# Alpha,alpha-trehalose-phosphate synthase [UDP-forming] 6 (TPS6), Arabidopsis thaliana

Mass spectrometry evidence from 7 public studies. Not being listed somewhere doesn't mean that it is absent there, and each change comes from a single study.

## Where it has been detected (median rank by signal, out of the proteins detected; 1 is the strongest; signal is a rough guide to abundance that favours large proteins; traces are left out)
* seed [no. 2300 of 7800 (1 study)]
* root [no. 2700 of 7600 (3 studies, 1800 to 4200)]
* shoot [no. 2800 of 6000 (3 studies, 1200 to 2800)]
* seedling [no. 3600 of 5800 (2 studies, 3300 to 4000)]

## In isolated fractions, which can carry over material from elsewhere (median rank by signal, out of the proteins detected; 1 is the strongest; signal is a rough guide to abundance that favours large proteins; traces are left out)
* seed, polysomes [no. 1700 of 6400 (1 study)]

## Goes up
* seeds of Arabidopsis thaliana accession Cvi-0 | imbibed (48 h) vs after-ripened seeds, monosomal fraction | 2x (n=3)